**Trypanosoma cruzi C4B63_54g172 – Coatomer subunit zeta**

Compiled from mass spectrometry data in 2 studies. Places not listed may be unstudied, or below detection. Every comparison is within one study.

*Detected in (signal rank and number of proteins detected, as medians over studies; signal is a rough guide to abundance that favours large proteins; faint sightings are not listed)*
  trypomastigotes — #1100 of 2300 (1 study)
  cultured cells (Trypanosoma cruzi with Rattus norvegicus) — #1700 of 3100 (1 study)
  cultured cells — #2000 of 3300 (1 study)

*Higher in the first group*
  metacyclic trypomastigotes vs epimastigotes [Trypanosoma cruzi Sylvio X10 metacyclic trypomastigotes purified from culture vs Trypanosoma cruzi Sylvio X10 epimastigotes from axenic culture]: 2.1-fold (n=4)
  amastigotes vs epimastigotes [Trypanosoma cruzi Sylvio X10 amastigotes purified from infected H9-C2 cardiomyocyte cultures vs Trypanosoma cruzi Sylvio X10 epimastigotes from axenic culture]: 4.8-fold (n=4)
  cell-derived trypomastigotes vs epimastigotes [Trypanosoma cruzi Sylvio X10 cell culture-derived trypomastigotes from infected H9-C2 cardiomyocyte cultures vs Trypanosoma cruzi Sylvio X10 epimastigotes from axenic culture]: 3.9-fold (n=4)